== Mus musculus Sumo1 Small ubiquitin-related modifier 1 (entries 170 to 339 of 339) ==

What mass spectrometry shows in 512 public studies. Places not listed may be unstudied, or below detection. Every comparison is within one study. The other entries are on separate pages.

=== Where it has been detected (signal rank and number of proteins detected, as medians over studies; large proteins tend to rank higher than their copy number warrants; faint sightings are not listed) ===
lens — rank 1700 of 3200 (1 study)
sublingual gland — rank 1800 of 3900 (1 study)
skin fibroblasts — rank 2200 of 5400 (1 study)
lung tumor — rank 2100 of 5000 (2 studies, 1800 to 2400)
calvarial osteoblasts — rank 2100 of 4800 (1 study)
late 2-cell embryo — rank 2200 of 5200 (2 studies, 1400 to 3000)
mast cells — rank 2400 of 6600 (1 study)
kidney — rank 2400 of 6200 (10 studies, middle half 1700 to 3000)
sciatic nerve — rank 2500 of 6700 (4 studies, 2200 to 2500)
cortical GFP-negative cells — rank 1900 of 3900 (2 studies, 1700 to 2200)
C2C12 myotubes — rank 2200 of 5400 (2 studies, 1800 to 2700)
fibroblasts — rank 2500 of 6400 (2 studies, 1400 to 3500)
cancer-associated fibroblasts — rank 2300 of 5500 (1 study)
gastrocnemius muscle — rank 2000 of 4100 (3 studies, 1700 to 2800)
late 1-cell embryo — rank 2200 of 5200 (2 studies, 1100 to 3400)
hippocampal CA pyramidal cell layer — rank 1900 of 3800 (1 study)
CLU177 cells — rank 2000 of 4100 (1 study)
cerebrospinal fluid — rank 1500 of 2200 (1 study)
bone marrow-derived dendritic cells (Mus musculus with Murine coronavirus) — rank 1600 of 2600 (1 study)
colon epithelial cells — rank 2200 of 4700 (5 studies, 1500 to 4900)
C2C12 cells — rank 2500 of 6100 (2 studies, 960 to 4000)
3T3-L1 adipocytes — rank 1500 of 2200 (1 study)
pancreatic islets — rank 2800 of 7200 (4 studies, 1800 to 5100)
alveolar type 2 cells — rank 2000 of 3700 (1 study)
glomerulus — rank 2600 of 6100 (3 studies, 1800 to 2800)
brown adipose tissue — rank 2400 of 5300 (6 studies, 1900 to 3200)
primary neurons — rank 3200 of 9200 (1 study)
liver — rank 2500 of 5700 (42 studies, middle half 2200 to 3300)
reprogrammed hepatocytes — rank 2100 of 3800 (1 study)
granulosa cells — rank 1900 of 3200 (1 study)
hypothalamus — rank 2700 of 6300 (5 studies, 1100 to 4900)
back skin — rank 2000 of 3600 (1 study)
brain — rank 2600 of 6000 (19 studies, middle half 2000 to 3900)
thoracic aorta — rank 3100 of 7900 (1 study)
hippocampus — rank 2700 of 5900 (14 studies, middle half 2300 to 3500)
cecum — rank 2300 of 4200 (1 study)
heart left ventricle — rank 1900 of 2900 (1 study)
calvaria — rank 2400 of 4600 (1 study)
epididymal white adipose tissue — rank 2600 of 5500 (4 studies, 1500 to 4200)
heart — rank 2500 of 4900 (12 studies, middle half 1700 to 3000)
muscle satellite cells — rank 1800 of 2700 (1 study)
submandibular gland — rank 2200 of 3900 (1 study)
podocytes — rank 3100 of 7400 (1 study)
NCU10K cells — rank 2100 of 3600 (1 study)
brain endothelial cells — rank 2400 of 4300 (5 studies, 1900 to 2700)
hippocampal neurons — rank 3100 of 7300 (2 studies, 3000 to 3100)
rectus femoris muscle — rank 1900 of 2700 (1 study)
E0771 cells — rank 2800 of 6000 (1 study)
diaphragm — rank 2800 of 6100 (1 study)
MH22a cells — rank 2900 of 6300 (1 study)
forebrain — rank 3200 of 7600 (1 study)
kidney tubules — rank 2900 of 6100 (2 studies, 2700 to 3100)
cortical cultures — rank 2400 of 4200 (1 study)
cerebral cortex — rank 3100 of 6600 (9 studies, middle half 2500 to 3700)
forepaw — rank 2200 of 3500 (1 study)
Th17 cells — rank 2600 of 4600 (2 studies, 1500 to 3600)
full-grown oocytes — rank 2400 of 3800 (2 studies, 2000 to 2700)
circle of Willis — rank 2400 of 4000 (1 study)
activated B cells — rank 3500 of 7800 (2 studies, 2000 to 4900)
gonadal white adipocytes — rank 3400 of 7600 (1 study)
left ventricle — rank 2800 of 4900 (3 studies, 2700 to 3000)
cortico-hippocampal neurons — rank 2400 of 3800 (1 study)
nucleus accumbens — rank 2900 of 5400 (1 study)
LLC cells — rank 2900 of 5500 (1 study)
left atrium — rank 3000 of 5500 (1 study)
right ventricle — rank 2800 of 5000 (2 studies, 2700 to 3000)
ileum — rank 3200 of 6100 (1 study)
cortical cultures (Mus musculus with Human alphaherpesvirus 1) — rank 2600 of 4100 (1 study)
right atrium — rank 3000 of 5500 (1 study)
glomeruli — rank 4000 of 9700 (1 study)
prefrontal cortex — rank 3000 of 5100 (1 study)
distal colon — rank 3200 of 6000 (1 study)
spinal cord neural stem cells — rank 3100 of 5400 (1 study)
soleus muscle — rank 3000 of 4900 (4 studies, 2500 to 3300)
proximal colon — rank 3400 of 5900 (1 study)
thalamus — rank 4200 of 8800 (1 study)
B16 cells — rank 3600 of 5600 (1 study)
MIN6 cells — rank 4800 of 8300 (1 study)
colon epithelium (Mus musculus with Citrobacter rodentium) — rank 4200 of 6300 (1 study)
B16-F10 cells — rank 4600 of 7400 (1 study)
embryo head — rank 4800 of 7400 (1 study)
striatum — rank 5400 of 7800 (3 studies, 3800 to 5800)

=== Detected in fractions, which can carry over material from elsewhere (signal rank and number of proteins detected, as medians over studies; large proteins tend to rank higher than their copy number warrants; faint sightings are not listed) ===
embryonic stem cells, nucleus — rank 180 of 6700 (1 study)
mesothelial cells, membranes — rank 250 of 6000 (1 study)
mesothelial cells, cytosol — rank 230 of 4200 (1 study)
small intestinal epithelial cells, cytosol — rank 300 of 4900 (1 study)
embryonic fibroblasts, culture medium — rank 140 of 1000 (1 study)
pluripotent stem cells, chromatin — rank 340 of 5600 (1 study)
small intestinal epithelial cells, membranes — rank 360 of 6400 (1 study)
brain, nucleus — rank 270 of 3100 (1 study)
bone marrow neutrophils, neutrophil extracellular traps (Mus musculus with SFTS virus) — rank 340 of 4200 (1 study)
embryonic stem cells, chromatin — rank 340 of 3400 (6 studies, 120 to 640)
hepatic stellate cells, membranes — rank 420 of 3900 (1 study)
pachytene/diplotene/diakinesis spermatocytes, chromatin — rank 310 of 2000 (1 study)
hepatic stellate cells, cytosol — rank 460 of 3100 (1 study)
bone marrow, membranes — rank 780 of 8500 (1 study)
brain, pericentric heterochromatin — rank 500 of 2800 (1 study)
stem cells, chromatin — rank 630 of 4300 (1 study)
retina outer nuclear layer, outer nuclear layer — rank 540 of 3200 (1 study)
early differentiated embryonic stem cells, chromatin — rank 630 of 4200 (1 study)
embryonic stem cells, nuclear extract — rank 560 of 3200 (2 studies, 370 to 750)
liver, nucleus — rank 600 of 2800 (1 study)
epiblast stem cells, chromatin — rank 810 of 4000 (1 study)
liver, nuclear extract — rank 1100 of 6500 (1 study)
bone marrow neutrophils, neutrophil extracellular traps — rank 980 of 4600 (1 study)
cancer-associated fibroblasts, culture medium — rank 880 of 3400 (1 study)
brain microvessels, microvascular fragments — rank 1600 of 9100 (1 study)
lung, nuclear extract — rank 1500 of 7400 (1 study)
bone marrow, cytoplasm — rank 1600 of 7300 (1 study)
C2C12 cells, nucleus — rank 1400 of 5800 (1 study)
kidney, nuclear extract — rank 1700 of 7200 (1 study)

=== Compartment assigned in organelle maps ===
nucleus — liver, RAW264.7 cells
nucleus, including nuclear pore complex — cortical neurons

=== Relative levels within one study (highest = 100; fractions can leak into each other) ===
blastocyst 100, morula 98, 8-cell embryo 67, MII oocytes 65, down to late 2-cell embryo 42
microglia 100, BV-2 cells 40, cultured microglia 40
heart 100, skeletal muscle 93, kidney 66, subcutaneous white adipose tissue 43, down to stomach 24
paw skin 100, dorsal root ganglion 72, sciatic nerve 53, dorsal spinal cord 42
fractions of neural stem cells: nucleus 100, whole 45, cytosol 26

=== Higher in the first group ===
Igf2 GGCT motif deletion vs wild type, in C2C12 mouse myoblast cell lysates: 1.5-fold
wild-type C. rodentium-attached cells (6 dpi) vs uninfected, in EpCAM+ colonic epithelial cells sorted from distal colon of C57BL/6 mice: 1.5-fold (n=3)
CRM12 C. rodentium-attached cells (6 dpi) vs uninfected, in EpCAM+ colonic epithelial cells sorted from distal colon of C57BL/6 mice: 1.5-fold (n=3)
wild-type Citrobacter rodentium infection vs uninfected, in intestinal epithelial cells isolated from the colon of mice: 1.4-fold (n=2)
30% caloric restriction vs ad libitum feeding, both with vehicle, in kidney of adult male C57Bl6 mice: quantified only in restriction + vehicle (n=5)
low arginine vs normal arginine medium, both with DMSO, in mouse MBEC4 brain microvascular endothelial cells: 1.5-fold (n=3)
4F mini-oocytes (day 21) vs in vivo fully grown oocytes, in oocyte-like cells (mini-oocytes) induced in culture from mouse embryonic stem cells vs fully grown oocytes collected from ovaries of mice: 6.5-fold (n=3)
8F mini-oocytes (day 21) vs in vivo fully grown oocytes, in oocyte-like cells (mini-oocytes) induced in culture from mouse embryonic stem cells vs fully grown oocytes collected from ovaries of mice: 3-fold (n=3)
postnatal day 15 vs day 10, in oocytes isolated from mouse ovaries: 1.6-fold (n=6)
24 h 2D culture of primary hepatocytes vs whole liver, in primary hepatocytes isolated from liver of adult male C57BL/6NTac mice and 2D-cultured vs liver of adult male C57BL/6NTac mice: 2.9-fold (n=8)
spared nerve injury vs sham surgery, 14 days after, in sciatic nerve of 4-week-old male mice: 1.5-fold (n=6)
zygotene vs leptotene spermatocytes, in sorted male germ cells from mouse testis: 1.7-fold (n=3)

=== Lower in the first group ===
50 uM H2O2 for 6 h vs untreated, in mouse 661W photoreceptor-derived cells: 1.7-fold (n=3)
50 uM H2O2 for 12 h vs untreated, in mouse 661W photoreceptor-derived cells: 1.8-fold (n=3)
LPS + IL-4 stimulation vs naive, in primary B cells from mouse lymph nodes, activated in culture: 2.3-fold (n=3)
LPS and IL-4 (24 h) vs naive, in CD19+ B cells sorted from lymph nodes of adult C57BL/6 mice: 1.6-fold (n=3)
Compound 27 Elovl1 inhibitor (7 days) vs vehicle, in membrane fraction of bone marrow cells from INR leukemic mice co-cultured with bone marrow endothelial cells: 2.8-fold (n=3)
CD3/CD28 activation for 24 h vs non-stimulated, empty vector, in primary CD4+ T cells from mice transduced with an empty vector: 1.5-fold (n=4)
CD3/CD28 stimulation for 48 h vs not stimulated, Foxk1 knockout, in CD8+ T cells from wild-type mice: 1.5-fold (n=4)
treated vs untreated, in distal colon of mice: 1.6-fold (n=8)
day 4 neutrophils vs day 0 progenitors, control cells, in neutrophils differentiated from mouse Hoxb8 cells for 4 days vs mouse Hoxb8 cell-derived progenitors, before differentiation: 1.6-fold (n=3)
4 weeks vs 1 week of age, in kidney of C57BL/6J mice: 1.6-fold (n=10)
E15.5 vs E14, in neocortex lysate of CD-1 mice: 1.6-fold (n=3)
cycloheximide vs control, in mouse NIH/3T3 fibroblasts: 1.9-fold (n=4)
postnatal day 5 vs day 2, in oocytes isolated from mouse ovaries: 1.5-fold (n=6)
cerulein-induced acute pancreatitis vs sham, in pancreas of mice: 1.5-fold (n=6)

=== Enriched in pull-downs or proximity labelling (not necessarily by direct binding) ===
HA-IKZF1 wild-type pull-down vs control cells pull-down, in anti-HA pull-downs from mouse B3 pre-B cells: 29-fold (n=3)
EdU pulse-chase (2 h) vs DMSO control with 2 h chase, in streptavidin pull-downs of EdU-labelled DNA-bound proteins from murine polyomavirus-infected C57 mouse embryonic fibroblasts: 7.6-fold (n=5)
Morc3-3xFLAG pull-down vs untagged control pull-down, in anti-FLAG pull-downs from crosslinked chromatin of mouse embryonic stem cells: quantified only in Morc3-FLAG (n=3)
wild-type Morc3-3xFLAG rescue pull-down vs untagged control pull-down, in anti-FLAG pull-downs from crosslinked chromatin of mouse embryonic stem cells: quantified only in Morc3 wt rescue (n=3)
anti-PER2 immunoprecipitation from wild-type vs Per1/2 knockout extract, in immunoprecipitates from liver nuclear extracts of mice: 2.1-fold (n=2)
PROX1 pull-down vs IgG control, in chromatin immunoprecipitates from formaldehyde-crosslinked liver of C57BL/6N mice: 2.7-fold (n=4)
PROX1 pull-down vs control IgG, in anti-PROX1 and control IgG chromatin pull-downs from crosslinked nuclear extracts of liver of adult C57BL/6N mice: 5-fold (n=4)
Hic-5-BirA* pull-down vs BirA* empty vector pull-down, in streptavidin pull-downs of nuclear fractions from mouse squamous cell carcinoma cells expressing FAK: quantified only in Hic-5-BirA* (n=3)

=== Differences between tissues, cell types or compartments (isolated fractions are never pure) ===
GFP-positive interneurons vs GFP-negative cells, both from sham mice, in Mus musculus: 1.5-fold higher (n=6)
dentate gyrus granule cells vs CA pyramidal cells, in Mus musculus: 2-fold higher (n=2)
dorsal spinal cord vs dorsal root ganglia, in Mus musculus: 1.7-fold lower (n=6)
kidney vs liver, ZT4, in Mus musculus nuclear extract: 1.9-fold lower (n=3)
lung vs liver, ZT7, in Mus musculus nuclear extract: 1.9-fold lower (n=3)
nucleus vs whole cell input, in mouse neural stem cells: 2.2-fold higher (n=4)
nucleus vs cytosol, in mouse neural stem cells: 3.3-fold higher (n=4)
outer nuclear layer vs photoreceptor segments, in control mice, in Mus musculus: 2.1-fold higher (n=6)
TIS vs parental cell lysate, in Mus musculus T-cell blasts: 9.3-fold lower (n=3)
exosomes vs parental cell lysate, in Mus musculus T-cell blasts: 3.9-fold lower (n=3)
TIS vs parental cell lysate, in Mus musculus T-cell blasts: 5.8-fold lower (n=3)
exosomes vs parental cell lysate, in Mus musculus T-cell blasts: 3-fold lower (n=3)
thymus vs spleen, in Mus musculus: 1.6-fold lower (n=3)

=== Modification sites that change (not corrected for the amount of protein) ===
S2 phosphorylation (P63166): 32 °C vs 37 °C, both in 350 mOsm/l medium, in quiescent primary lung fibroblasts from mice, grown to confluence in culture: 1.4-fold higher (n=2)
S2 phosphorylation (P63166): day 3 vs day 1 after plating, wild-type Erk1, in mouse NIH3T3 cell clones stably expressing human Erk1: 1.8-fold higher (n=3)
S2 phosphorylation (P63166): day 3 vs day 1 after plating, Erk1 R84H, in mouse NIH3T3 cell clones stably expressing human Erk1: 1.8-fold higher (n=3)
S2 phosphorylation (P63166): day 3 vs day 1 after plating, Erk1 R84S, in mouse NIH3T3 cell clones stably expressing human Erk1: 2.2-fold higher (n=3)
Y21 phosphotyrosine (P63166): Fgfr2 lacking exon 18 vs full-length Fgfr2, in mouse NMuMG mammary epithelial cells stably expressing the indicated construct: 2.4-fold higher (n=3)